Arabidopsis thaliana Peroxidase 4 (PER4)

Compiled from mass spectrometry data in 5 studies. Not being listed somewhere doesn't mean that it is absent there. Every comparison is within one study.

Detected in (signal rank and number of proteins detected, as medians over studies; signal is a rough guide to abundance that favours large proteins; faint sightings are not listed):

• seedling | #3700 of 5900 (2 studies, 3300 to 4000)
• whole plant | #5100 of 10000 (1 study)

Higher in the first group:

• apoplastic fluid from leaves of Arabidopsis thaliana; Albugo candida Nc2 infection (10 days) vs uninfected: 6.5-fold (n=3)

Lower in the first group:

• apoplastic cell wall-associated proteins extracted with CaCl2 from rosettes of Arabidopsis thaliana accession Col-0; cold acclimation vs non-acclimated: 1.8-fold (n=4)